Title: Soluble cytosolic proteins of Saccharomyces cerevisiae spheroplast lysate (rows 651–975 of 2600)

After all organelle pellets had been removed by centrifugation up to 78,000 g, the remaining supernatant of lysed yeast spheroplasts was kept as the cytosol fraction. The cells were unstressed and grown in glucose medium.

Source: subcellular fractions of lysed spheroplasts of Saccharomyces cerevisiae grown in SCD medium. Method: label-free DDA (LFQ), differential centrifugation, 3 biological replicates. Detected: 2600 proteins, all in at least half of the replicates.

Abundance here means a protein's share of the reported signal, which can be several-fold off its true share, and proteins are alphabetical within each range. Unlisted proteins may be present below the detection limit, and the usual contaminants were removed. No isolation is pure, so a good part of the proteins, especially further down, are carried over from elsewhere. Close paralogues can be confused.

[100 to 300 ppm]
tRNA(Thr) (cytosine(32)-N(3))-methyltransferase (ABP140) [Q08641] — usual location: cytoplasm and cytoskeleton
Phosphoribosylglycinamide formyltransferase (ADE8) [P04161]
Protein AIM2 (AIM2) [P39721] — usual location: cytoplasm
AMP deaminase (AMD1) [P15274]
Diadenosine 5',5'''-P1,P4-tetraphosphate phosphorylase 2 (APA2) [P22108] — usual location: cytoplasm and nucleus
Aspartyl aminopeptidase 4 (APE4) [P38821] — usual location: cytoplasm and vacuole
AP-3 complex subunit delta (APL5) [Q08951] — usual location: Golgi and cytoplasmic vesicle
Adenine phosphoribosyltransferase 2 (APT2) [P36973] — usual location: cytoplasm
Actin-related protein 2/3 complex subunit 5 (ARC15) [P40518] — usual location: cytoplasm and cytoskeleton
Actin-related protein 2/3 complex subunit 4 (ARC19) [P33204] — usual location: cytoplasm and cytoskeleton
Actin-related protein 2/3 complex subunit 1 (ARC40) [P38328] — usual location: cytoplasm and cytoskeleton
ADP-ribosylation factor-like protein 1 (ARL1) [P38116] — usual location: Golgi
Histone chaperone ASF1 (ASF1) [P32447] — usual location: nucleus
Nicotinate-nucleotide pyrophosphorylase [carboxylating] (BNA6) [P43619] — usual location: cytoplasm and nucleus
BolA-like protein 2 (BOL2) [P53082] — usual location: cytoplasm and nucleus
Biotin--protein ligase (BPL1) [P48445] — usual location: cytoplasm
CCR4-associated factor 16 (CAF16) [P43569] — usual location: cytoplasm and nucleus
CCA tRNA nucleotidyltransferase, mitochondrial (CCA1) [P21269] — usual location: mitochondrion and cytoplasm
Thymidylate synthase (CDC21) [P06785] — usual location: nucleus
Proteasome-interacting protein CIC1 (CIC1) [P38779] — usual location: nucleus and nucleolus
Casein kinase II subunit alpha' (CKA2) [P19454]
Choline kinase (CKI1) [P20485] — usual location: cytoplasm
Hsp70/Hsp90 co-chaperone CNS1 (CNS1) [P33313] — usual location: cytoplasm
Carboxypeptidase S (CPS1) [P27614] — usual location: vacuole
ATP-dependent RNA helicase DBP5 (DBP5) [P20449] — usual location: cytoplasm and nucleus
Dimethyladenosine transferase (DIM1) [P41819] — usual location: cytoplasm and nucleus
Dynamin-related protein DNM1 (DNM1) [P54861] — usual location: mitochondrion
2-deoxyglucose-6-phosphate phosphatase 2 (DOG2/DOG1) [P38773]
2-(3-amino-3-carboxypropyl)histidine synthase subunit 2 (DPH2) [P32461] — usual location: cytoplasm
Transcription elongation factor S-II (DST1) [P07273] — usual location: nucleus
Urea amidolyase (DUR1,2) [P32528]
Probable ATP-dependent RNA helicase DHR1 (ECM16) [Q04217] — usual location: nucleus and nucleolus
EH domain-containing and endocytosis protein 1 (EDE1) [P34216] — usual location: cytoplasm
Eisosome protein 1 (EIS1) [Q05050] — usual location: cytoplasmic granule and cell membrane
Elongator complex protein 3 (ELP3) [Q02908] — usual location: cytoplasm and nucleus
Ribosomal RNA small subunit methyltransferase NEP1 (EMG1) [Q06287] — usual location: nucleus and nucleolus
Essential nuclear protein 1 (ENP1) [P38333] — usual location: cytoplasm and nucleus
Long-chain-fatty-acid--CoA ligase 4 (FAA4) [P47912] — usual location: lipid droplet
GTP cyclohydrolase 1 (FOL2) [P51601]
Fumarate hydratase, mitochondrial (FUM1) [P08417] — usual location: mitochondrion and cytoplasm
tRNA (adenine(58)-N(1))-methyltransferase non-catalytic subunit TRM6 (GCD10) [P41814] — usual location: nucleus
Prefoldin subunit 2 (GIM4) [P40005] — usual location: cytoplasm
Protein GLC8 (GLC8) [P41818]
NADPH-dependent aldose reductase GRE3 (GRE3) [P38715] — usual location: cytoplasm and nucleus
ATP-dependent RNA helicase HAS1 (HAS1) [Q03532] — usual location: nucleus and nucleolus
Elongation factor 1 alpha-like protein (HBS1) [P32769] — usual location: cytoplasm
Uroporphyrinogen-III synthase (HEM4) [P06174]
Histone H1 (HHO1) [P53551] — usual location: nucleus and chromosome
Histone H3 (HHT1) [P61830] — usual location: nucleus and chromosome
Histidinol-phosphate aminotransferase (HIS5) [P07172]
High mobility group protein 1 (HMO1) [Q03973] — usual location: nucleus and nucleolus
Nuclear polyadenylated RNA-binding protein 4 (HRP1) [Q99383] — usual location: cytoplasm and nucleus
Importin subunit beta-2 (KAP104) [P38217] — usual location: cytoplasm and nucleus
Large subunit GTPase 1 (LSG1) [P53145] — usual location: cytoplasm
Low molecular weight phosphotyrosine protein phosphatase (LTP1) [P40347] — usual location: cytoplasm
Protein MAK11 (MAK11) [P20484] — usual location: nucleus and nucleolus
Methionine aminopeptidase 2 (MAP2) [P38174] — usual location: cytoplasm
DNA repair/transcription protein MET18/MMS19 (MET18) [P40469] — usual location: nucleus
3'(2'),5'-bisphosphate nucleotidase (MET22) [P32179] — usual location: cytoplasm and nucleus
Methylenetetrahydrofolate dehydrogenase [NAD(+)] (MTD1) [Q02046] — usual location: cytoplasm and nucleus
ATP-dependent RNA helicase DOB1 (MTR4) [P47047] — usual location: nucleus
Non-histone chromosomal protein 6B (NHP6B) [P11633] — usual location: nucleus and chromosome
Omega-amidase NIT3 (NIT3) [P49954]
Nucleolar GTP-binding protein 2 (NOG2) [P53742] — usual location: nucleus and nucleolus
H/ACA ribonucleoprotein complex subunit NOP10 (NOP10) [Q6Q547] — usual location: nucleus and nucleolus
Nucleolar protein 12 (NOP12) [Q08208] — usual location: nucleus and nucleolus
Nucleolar protein 13 (NOP13) [P53883] — usual location: nucleus and nucleolus
Ribosome biogenesis protein 15 (NOP15) [P53927] — usual location: cytoplasm and nucleus
Ribosome biogenesis protein NOP53 (NOP53) [Q12080] — usual location: nucleus and nucleolus
Putative RNA-binding protein involved in heterochromatin assembly (NRP1) [P32770] — usual location: chromosome and nucleus
Saccharopepsin (PEP4) [P07267] — usual location: vacuole
Probable prephenate dehydratase (PHA2) [P32452] — usual location: cytoplasm
Mitochondrial phosphate carrier protein 2 (PIC2) [P40035] — usual location: mitochondrion
FACT complex subunit POB3 (POB3) [Q04636] — usual location: nucleus and chromosome
Serine/threonine-protein phosphatase T (PPT1) [P53043] — usual location: nucleus
Cerevisin (PRB1) [P09232] — usual location: vacuole
Carboxypeptidase Y (PRC1) [P00729] — usual location: vacuole
Saccharolysin (PRD1) [P25375] — usual location: cytoplasm
Pre-mRNA-splicing factor 6 (PRP6) [P19735] — usual location: nucleus
tRNA pseudouridine synthase 1 (PUS1) [Q12211] — usual location: nucleus
Multisubstrate pseudouridine synthase 7 (PUS7) [Q08647] — usual location: nucleus and cytoplasm
UDP-N-acetylglucosamine pyrophosphorylase (QRI1) [P43123] — usual location: cytoplasm
Ribosome-interacting GTPase 2 (RBG2) [P53295] — usual location: cytoplasm
Tubulin-specific chaperone A (RBL2) [P48606] — usual location: cytoplasm and cytoskeleton
Thiosulfate:glutathione sulfurtransferase (RDL1) [Q12305] — usual location: mitochondrion
Riboflavin synthase (RIB5) [P38145]
Protein arginine N-methyltransferase 2 (RMT2) [Q03305] — usual location: cytoplasm and nucleus
DNA-directed RNA polymerase I subunit RPA43 (RPA43) [P46669] — usual location: nucleus and nucleolus
DNA-directed RNA polymerase I subunit RPA49 (RPA49) [Q01080] — usual location: nucleus and nucleolus
DNA-directed RNA polymerase II subunit RPB4 (RPB4) [P20433] — usual location: nucleus and cytoplasm
DNA-directed RNA polymerases I, II, and III subunit RPABC3 (RPB8) [P20436] — usual location: nucleus
DNA-directed RNA polymerases I, II, and III subunit RPABC4 (RPC10) [P40422] — usual location: nucleus and nucleolus
26S proteasome regulatory subunit RPN13 (RPN13) [O13563] — usual location: cytoplasm and nucleus
26S proteasome regulatory subunit RPN2 (RPN2) [P32565]
26S proteasome regulatory subunit RPN5 (RPN5) [Q12250]
DNA-directed RNA polymerase II subunit RPB1 (RPO21) [P04050] — usual location: nucleus
Small ribosomal subunit protein uS4A (RPS9A) [O13516] — usual location: cytoplasm and nucleus
26S proteasome regulatory subunit 6B homolog (RPT3) [P33298] — usual location: cytoplasm and nucleus
Ribosomal RNA-processing protein 1 (RRP1) [P35178] — usual location: nucleus and nucleolus
Pre-mRNA-splicing factor RSE1 (RSE1) [Q04693] — usual location: nucleus
Reduced viability upon starvation protein 161 (RVS161) [P25343] — usual location: cytoplasm and cytoskeleton
Protein SDS23 (SDS23) [P53172] — usual location: cytoplasm and nucleus
Protein transport protein SEC23 (SEC23) [P15303] — usual location: cytoplasmic vesicle and copii-coated vesicle membrane
ADP-ribosylation factor guanine nucleotide-exchange factor SEC7 (SEC7) [P11075] — usual location: cytoplasm and Golgi
Protein SFI1 (SFI1) [Q12369] — usual location: cytoplasm and cytoskeleton
UBX domain-containing protein 1 (SHP1) [P34223] — usual location: nucleus and cytoplasm
Suppressor of kinetochore protein 1 (SKP1) [P52286] — usual location: cytoplasm and nucleus
S-adenosylmethionine decarboxylase proenzyme (SPE2) [P21182]
FACT complex subunit SPT16 (SPT16) [P32558] — usual location: nucleus and chromosome
Transcription elongation factor SPT5 (SPT5) [P27692] — usual location: nucleus and mitochondrion
Transcription elongation factor SPT6 (SPT6) [P23615] — usual location: nucleus and chromosome
Ribosome assembly protein SQT1 (SQT1) [P35184]
Signal recognition particle subunit SRP14 (SRP14) [P38985] — usual location: cytoplasm and nucleus
Signal recognition particle subunit SRP72 (SRP72) [P38688] — usual location: cytoplasm and endoplasmic reticulum
Heat shock protein SSA4 (SSA4) [P22202] — usual location: cytoplasm
Protein phosphatase PP2A regulatory subunit A (TPD3) [P31383]
Alpha,alpha-trehalose-phosphate synthase [UDP-forming] 56 kDa subunit (TPS1) [Q00764] — usual location: cytoplasm
tRNA (cytidine(32)/guanosine(34)-2'-O)-methyltransferase (TRM7) [P38238] — usual location: cytoplasm
tRNA (32-2'-O)-methyltransferase regulator TRM732 (TRM732) [Q03496] — usual location: cytoplasm
tRNA (guanine-N(7)-)-methyltransferase (TRM8) [Q12009] — usual location: nucleus
Anthranilate phosphoribosyltransferase (TRP4) [P07285]
Ubiquitin carboxyl-terminal hydrolase 2 (UBP2) [Q01476]
Ubiquitin carboxyl-terminal hydrolase 6 (UBP6) [P43593]
U3 small nucleolar RNA-associated protein 4 (UTP4) [Q06679] — usual location: nucleus and nucleolus
Enolase-phosphatase E1 (UTR4) [P32626] — usual location: cytoplasm and nucleus
Uncharacterized protein YBR085C-A (YBR085C-A) [O43137] — usual location: cytoplasm and nucleus
Ankyrin repeat-containing protein YCR051W (YCR051W) [P25631]
Putative uncharacterized oxidoreductase YGL039W (YGL039W) [P53183]
Ankyrin repeat-containing protein YGL242C (YGL242C) [P53066]
Uncharacterized GTP-binding protein YGR210C (YGR210C) [P42942]
Uncharacterized protein YLR257W (YLR257W) [Q06146] — usual location: cytoplasm
Uncharacterized protein YML108W (YML108W) [Q03759]
Damage-control phosphatase YMR027W (YMR027W) [Q04371]
Uncharacterized protein YMR074C (YMR074C) [Q04773]
Uncharacterized protein YMR315W (YMR315W) [Q04869]
Uncharacterized protein YNL108C (YNL108C) [P53929]
Probable dipeptidyl peptidase 3 (YOL057W) [Q08225] — usual location: cytoplasm
Uncharacterized protein YOL098C (YOL098C) [Q12496]
Serine/threonine-protein kinase YPK1 (YPK1) [P12688] — usual location: cytoplasm and cell membrane
GTP-binding protein YPT1 (YPT1) [P01123] — usual location: endoplasmic reticulum and Golgi
Ran-specific GTPase-activating protein 2 (YRB2) [P40517] — usual location: nucleus

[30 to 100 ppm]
Alcohol dehydrogenase 5 (ADH5) [P38113] — usual location: cytoplasm
Acireductone dioxygenase (ADI1) [Q03677] — usual location: cytoplasm and nucleus
Altered inheritance rate of mitochondria protein 29 (AIM29) [P36154] — usual location: cytoplasm
Vacuolar aminopeptidase 1 (APE1) [P14904] — usual location: vacuole
Actin-related protein 2/3 complex subunit 3 (ARC18) [Q05933] — usual location: cytoplasm and cytoskeleton
N-terminal acetyltransferase A complex catalytic subunit ARD1 (ARD1) [P07347] — usual location: cytoplasm
ADP-ribosylation factor 2 (ARF2) [P19146] — usual location: Golgi
Myosin tail region-interacting protein MTI1 (BBC1) [P47068] — usual location: cytoplasm and cytoskeleton
cAMP-dependent protein kinase regulatory subunit (BCY1) [P07278] — usual location: cytoplasm and nucleus
Bromodomain-containing factor 1 (BDF1) [P35817] — usual location: nucleus
Ribosome biogenesis protein BMS1 (BMS1) [Q08965] — usual location: cytoplasm and nucleus
18S rRNA (guanine(1575)-N(7))-methyltransferase (BUD23) [P25627] — usual location: cytoplasm and nucleus
Phosphopantothenate--cysteine ligase CAB2 (CAB2) [P40506] — usual location: cytoplasm and nucleus
Protein CAJ1 (CAJ1) [P39101]
F-actin-capping protein subunit beta (CAP2) [P13517] — usual location: cytoplasm and cytoskeleton
Cell division control protein 3 (CDC3) [P32457] — usual location: membrane and bud neck
Histone H2A.Z-specific chaperone CHZ1 (CHZ1) [P40019] — usual location: nucleus
Casein kinase II subunit beta' (CKB2) [P38930]
Hexaprenyl pyrophosphate synthase, mitochondrial (COQ1) [P18900] — usual location: mitochondrion
Cruciform DNA-recognizing protein 1 (CRP1) [P38845]
Importin alpha re-exporter (CSE1) [P33307] — usual location: cytoplasm and nucleus
RNA polymerase-associated protein CTR9 (CTR9) [P89105] — usual location: nucleus and nucleoplasm
m7GpppX diphosphatase (DCS1) [Q06151] — usual location: cytoplasm and perinuclear region
Stress protein DDR48 (DDR48) [P18899]
Broad-range acid phosphatase DET1 (DET1) [Q99288] — usual location: cytoplasm and nucleus
Exosome complex exonuclease DIS3 (DIS3) [Q08162] — usual location: cytoplasm and mitochondrion
Probable di- and tripeptidase DUG2 (DUG2) [P38149] — usual location: cytoplasm and nucleus
Protein EAP1 (EAP1) [P36041] — usual location: cytoplasm
Inactive metallocarboxypeptidase ECM14 (ECM14) [P38836] — usual location: vacuole and secreted
Ethanolamine-phosphate cytidylyltransferase (ECT1) [P33412] — usual location: cytoplasm and nucleus
Protein-lysine N-methyltransferase EFM4 (EFM4) [P40516] — usual location: cytoplasm
Elongator complex protein 2 (ELP2) [P42935] — usual location: cytoplasm and nucleus
Putative glucokinase-2 (EMI2) [Q04409] — usual location: cytoplasm
Ribosome biogenesis protein ERB1 (ERB1) [Q04660] — usual location: nucleus and nucleolus
Pre-rRNA-processing protein ESF1 (ESF1) [Q06344] — usual location: nucleus and nucleolus
Adenylate kinase isoenzyme 6 homolog FAP7 (FAP7) [Q12055] — usual location: cytoplasm and nucleus
1,3-beta-glucanosyltransferase GAS1 (GAS1) [P22146] — usual location: cell membrane and secreted
Serine/arginine (SR)-type shuttling mRNA binding protein GBP2 (GBP2) [P25555] — usual location: cytoplasm and nucleus
tRNA (adenine(58)-N(1))-methyltransferase catalytic subunit TRM61 (GCD14) [P46959] — usual location: nucleus
Translation initiation factor eIF2B subunit delta (GCD2) [P12754] — usual location: cytoplasm and cytosol
Translation initiation factor eIF2B subunit epsilon (GCD6) [P32501] — usual location: cytoplasm and cytosol
Translation initiation factor eIF2B subunit beta (GCD7) [P32502] — usual location: cytoplasm and cytosol
ADP-ribosylation factor GTPase-activating protein GCS1 (GCS1) [P35197] — usual location: cytoplasm and mitochondrion
ARF guanine-nucleotide exchange factor 1 (GEA1) [P47102] — usual location: cytoplasm and cytosol
Protein GIR2 (GIR2) [Q03768]
Hydroxyacylglutathione hydrolase, cytoplasmic isozyme (GLO2) [Q05584] — usual location: cytoplasm
ADP-ribosylation factor GTPase-activating protein GLO3 (GLO3) [P38682] — usual location: Golgi
Glucosamine 6-phosphate N-acetyltransferase (GNA1) [P43577]
Glycerol-1-phosphate phosphohydrolase 2 (GPP2) [P40106] — usual location: cytoplasm and nucleus
Monothiol glutaredoxin-4 (GRX4) [P32642]
Glutathione synthetase GSH2 (GSH2) [Q08220]
Uroporphyrinogen decarboxylase (HEM12) [P32347] — usual location: nucleus and cytoplasm
Porphobilinogen deaminase (HEM3) [P28789]
1-(5-phosphoribosyl)-5-[(5-phosphoribosylamino)methylideneamino] imidazole-4-carboxamide isomerase (HIS6) [P40545] — usual location: cytoplasm
D-amino-acid N-acetyltransferase HPA3 (HPA3) [P39979] — usual location: cytoplasm and nucleus
Histidine protein methyltransferase 1 (HPM1) [P40481] — usual location: cytoplasm and nucleus
Benzil reductase ((S)-benzoin forming) IRC24 (IRC24) [P40580]
Importin subunit beta-5 (KAP114) [P53067] — usual location: cytoplasm and nucleus
Kelch repeat-containing protein 3 (KEL3) [Q08979]
RNA cytidine acetyltransferase (KRE33) [P53914] — usual location: nucleus and nucleolus
Protein KRI1 (KRI1) [P42846] — usual location: nucleus and nucleolus
KRR1 small subunit processome component (KRR1) [P25586] — usual location: nucleus and nucleolus
Leucine aminopeptidase 2 (LAP2) [Q10740] — usual location: cytoplasm and nucleus
LAS seventeen-binding protein 1 (LSB1) [P53281] — usual location: cytoplasm and nucleus
Protein LSO2 (LSO2) [Q3E772] — usual location: nucleus and cytoplasm
Sphingolipid long chain base-responsive protein LSP1 (LSP1) [Q12230] — usual location: cytoplasm and cell cortex
Protein MAK16 (MAK16) [P10962] — usual location: nucleus
Protein kinase MCK1 (MCK1) [P21965]
Methylthioribulose-1-phosphate dehydratase (MDE1) [P47095] — usual location: cytoplasm
Midasin (MDN1) [Q12019] — usual location: nucleus and nucleolus
Ubiquitin-like protein MDY2 (MDY2) [Q12285] — usual location: cytoplasm and cytosol
Ubiquitin-conjugating enzyme variant MMS2 (MMS2) [P53152]
U3 small nucleolar RNA-associated protein MPP10 (MPP10) [P47083] — usual location: nucleus and nucleolus
Small ribosomal subunit protein mS27 (MRP13) [P12686] — usual location: mitochondrion
Zinc finger protein MSN4 (MSN4) [P33749] — usual location: cytoplasm and nucleus
Peptide methionine sulfoxide reductase (MXR1) [P40029]
Myosin-2 (MYO2) [P19524] — usual location: bud neck and bud tip
NET1-associated nuclear protein 1 (NAN1) [Q02931] — usual location: nucleus and nucleolus
N-terminal acetyltransferase A complex subunit NAT1 (NAT1) [P12945] — usual location: cytoplasm
Carbonic anhydrase (NCE103) [P53615] — usual location: cytoplasm and nucleus
60S ribosome subunit biogenesis protein NIP7 (NIP7) [Q08962] — usual location: cytoplasm and nucleus
Nicotinamide/nicotinic acid mononucleotide adenylyltransferase 1 (NMA1) [Q06178] — usual location: cytoplasm and nucleus
Nonsense-mediated mRNA decay protein 5 (NMD5) [P46970] — usual location: nucleus and cytoplasm
Glycylpeptide N-tetradecanoyltransferase (NMT1) [P14743] — usual location: cytoplasm
20S-pre-rRNA D-site endonuclease NOB1 (NOB1) [Q08444] — usual location: cytoplasm and nucleus
GPN-loop GTPase 1 (NPA3) [P47122] — usual location: cytoplasm
Ribosome biogenesis protein NSA2 (NSA2) [P40078] — usual location: nucleus and nucleolus
Nucleoporin NUP2 (NUP2) [P32499] — usual location: nucleus and nuclear pore complex
2-dehydropantoate 2-reductase (PAN5) [P38787]
Proteasome chaperone 1 (PBA1) [Q05778] — usual location: cytoplasm
EKC/KEOPS complex subunit PCC1 (PCC1) [Q3E833] — usual location: nucleus and chromosome
Pyruvate decarboxylase isozyme 2 (PDC5) [P16467] — usual location: cytoplasm and nucleus
Phosducin-like protein 2 (PLP2) [Q12017] — usual location: cytoplasm
Pre-rRNA-processing protein PNO1 (PNO1) [Q99216] — usual location: cytoplasm and nucleus
Serine/threonine-protein phosphatase PP2A-2 catalytic subunit (PPH22) [P23595]
Polyphosphatase (PPX1) [P38698]
Phosphoribomutase (PRM15) [Q03262] — usual location: cytoplasm and nucleus
Pre-mRNA-splicing factor ATP-dependent RNA helicase PRP43 (PRP43) [P53131] — usual location: nucleus
Protein phosphatase 2C homolog 3 (PTC3) [P34221] — usual location: cytoplasm and nucleus
Pumilio homology domain family member 6 (PUF6) [Q04373] — usual location: bud tip and nucleus
tRNA pseudouridine synthase 4 (PUS4) [P48567] — usual location: nucleus and mitochondrion
Glutamine-dependent NAD(+) synthetase (QNS1) [P38795]
DNA damage checkpoint control protein RAD17 (RAD17) [P48581] — usual location: nucleus
Replication factor A protein 1 (RFA1) [P22336] — usual location: nucleus
Replication factor A protein 2 (RFA2) [P26754] — usual location: nucleus
Replication factor A protein 3 (RFA3) [P26755] — usual location: nucleus
Telomere length regulator protein RIF1 (RIF1) [P29539] — usual location: nucleus and chromosome
Serine/threonine-protein kinase RIO2 (RIO2) [P40160] — usual location: cytoplasm and nucleus
Pre-rRNA-processing protein RIX1 (RIX1) [P38883] — usual location: nucleus
Ribosome biogenesis protein RLP24 (RLP24) [Q07915] — usual location: cytoplasm and nucleus
Ribosome biogenesis protein RLP7 (RLP7) [P40693] — usual location: nucleus and nucleolus
DNA-directed RNA polymerase I subunit RPA12 (RPA12) [P32529] — usual location: nucleus and nucleolus
DNA-directed RNA polymerase II subunit RPB11 (RPB11) [P38902] — usual location: nucleus
DNA-directed RNA polymerase II subunit RPB3 (RPB3) [P16370] — usual location: nucleus
rRNA biogenesis protein RRP5 (RRP5) [Q05022] — usual location: nucleus and nucleolus
Exosome complex exonuclease RRP6 (RRP6) [Q12149] — usual location: nucleus and nucleolus
Regulator of ribosome biosynthesis (RRS1) [Q08746] — usual location: nucleus
Retrograde regulation protein 2 (RTG2) [P32608]
Serine/threonine-protein phosphatase 2A 56 kDa regulatory subunit delta isoform (RTS1) [P38903] — usual location: cytoplasm and nucleus
SIT4-associating protein SAP185 (SAP185) [P40856]
Protein SCO1, mitochondrial (SCO1) [P23833] — usual location: mitochondrion
Protein SDA1 (SDA1) [P53313] — usual location: nucleus and nucleolus
Ribosome maturation protein SDO1 (SDO1) [Q07953] — usual location: cytoplasm and nucleus
Signal recognition particle subunit SEC65 (SEC65) [P29478] — usual location: cytoplasm
tRNA-splicing endonuclease subunit SEN2 (SEN2) [P16658] — usual location: nucleus and endomembrane system
Serine/threonine-protein phosphatase PP1-1 (SIT4) [P20604] — usual location: cytoplasm
Actin cytoskeleton-regulatory complex protein SLA1 (SLA1) [P32790] — usual location: nucleus and cell membrane
Protein SLA2 (SLA2) [P33338] — usual location: cell membrane and cytoplasm
Mitogen-activated protein kinase SLT2/MPK1 (SLT2) [Q00772]
Carbon catabolite-derepressing protein kinase (SNF1) [P06782] — usual location: cytoplasm and nucleus
Transcription factor SPN1 (SPN1) [Q06505] — usual location: nucleus
Signal recognition particle subunit SRP54 (SRP54) [P20424] — usual location: cytoplasm and endoplasmic reticulum
Signal recognition particle subunit SRP68 (SRP68) [P38687] — usual location: cytoplasm and nucleus
Ribosome biogenesis protein SSF1 (SSF1) [P38789] — usual location: nucleus and nucleolus
SMY2 homolog 2 (SYH1) [Q02875] — usual location: cytoplasm
Synchronized import protein 1 (SYO1) [Q07395] — usual location: cytoplasm and nucleus
Alpha N-terminal protein methyltransferase 1 (TAE1) [P38340] — usual location: cytoplasm
tRNA acetyltransferase TAN1 (TAN1) [P53072] — usual location: cytoplasm and nucleus
Hydroxymethylpyrimidine/phosphomethylpyrimidine kinase THI20 (THI20) [Q08224]
Thiamine transporter (THI7/THI72) [Q05998] — usual location: membrane
Thiamine pyrophosphokinase (THI80) [P35202]
Mitochondrial import inner membrane translocase subunit TIM9 (TIM9) [O74700] — usual location: mitochondrion
Protein TMA108 (TMA108) [P40462] — usual location: cytoplasm
Translation machinery-associated protein 17 (TMA17) [Q12513] — usual location: cytoplasm and nucleus
Translation machinery-associated protein 46 (TMA46) [Q12000] — usual location: cytoplasm
E3 ubiquitin-protein ligase TOM1 (TOM1) [Q03280] — usual location: nucleus and nucleolus
Trehalose synthase complex regulatory subunit TPS3 (TPS3) [P38426] — usual location: cytoplasm
tRNA (guanine(26)-N(2))-dimethyltransferase, mitochondrial (TRM1) [P15565] — usual location: mitochondrion and nucleus
tRNA (guanine(9)-N1)-methyltransferase (TRM10) [Q12400] — usual location: cytoplasm and nucleus
tRNA (guanine(10)-N(2))-methyltransferase (TRM11) [Q12463] — usual location: cytoplasm
tRNA (uracil(54)-C(5))-methyltransferase (TRM2) [P33753]
tRNA (carboxymethyluridine(34)-5-O)-methyltransferase (TRM9) [P49957] — usual location: cytoplasm and nucleus
20S rRNA accumulation protein 4 (TSR4) [P25040] — usual location: cytoplasm
Thiosulfate sulfurtransferase TUM1 (TUM1) [Q08686] — usual location: mitochondrion and cytoplasm
Twinfilin-1 (TWF1) [P53250] — usual location: cytoplasm and cytoskeleton
Prephenate dehydrogenase [NADP(+)] (TYR1) [P20049]
tRNA wybutosine-synthesizing protein 3 (TYW3) [P53177]
Ubiquitin carboxyl-terminal hydrolase 1 (UBP1) [P25037]
Ubiquitin carboxyl-terminal hydrolase 14 (UBP14) [P38237] — usual location: cytoplasm and nucleus
E4 ubiquitin-protein ligase UFD2 (UFD2) [P54860] — usual location: cytoplasm and nucleus
4-aminobutyrate aminotransferase (UGA1) [P17649] — usual location: cytoplasm
U3 small nucleolar RNA-associated protein 9 (UTP9) [P38882] — usual location: nucleus and nucleolus
Vacuolar protein sorting-associated protein 1 (VPS1) [P21576] — usual location: cytoplasm and cytoskeleton
Vacuolar protein sorting-associated protein 74 (VPS74) [Q06385] — usual location: Golgi
Verprolin (VRP1) [P37370] — usual location: cytoplasm and cytoskeleton
WW domain-containing protein WWM1 (WWM1) [P43582] — usual location: cytoplasm and nucleus
Xanthine phosphoribosyltransferase 1 (XPT1) [P47165] — usual location: cytoplasm
Deoxyribonuclease Tat-D (YBL055C) [P34220] — usual location: cytoplasm
UPF0743 protein YCR087C-A (YCR087C-A) [P37263] — usual location: nucleus and nucleolus
Uncharacterized peptidase YFR006W (YFR006W) [P43590] — usual location: membrane
5'-deoxynucleotidase YGK1 (YGK1) [P53144]
Uncharacterized protein YGL117W (YGL117W) [P53133]
Uncharacterized protein YGR130C (YGR130C) [P53278]
Uncharacterized trans-sulfuration enzyme YHR112C (YHR112C) [P38716]
Free methionine-R-sulfoxide reductase (YKL069W) [P36088] — usual location: cytoplasm and nucleus
IML2-like protein YKR018C (YKR018C) [P36114] — usual location: cytoplasm and nucleus
Putative glutamine amidotransferase YLR126C (YLR126C) [Q12288] — usual location: cytoplasm
Uncharacterized protein YML079W (YML079W) [Q03629]
Uncharacterized protein YMR178W (YMR178W) [Q03219]
Uncharacterized protein YPL068C (YPL068C) [Q02749] — usual location: nucleus
Pyridoxamine 5'-phosphate oxidase homolog (YPR172W) [Q06608] — usual location: cytoplasm and nucleus
Ribosome biogenesis protein YTM1 (YTM1) [Q12024] — usual location: nucleus and nucleolus
Ubiquitin carboxyl-terminal hydrolase YUH1 (YUH1) [P35127]
Tyrosine-protein phosphatase YVH1 (YVH1) [Q02256]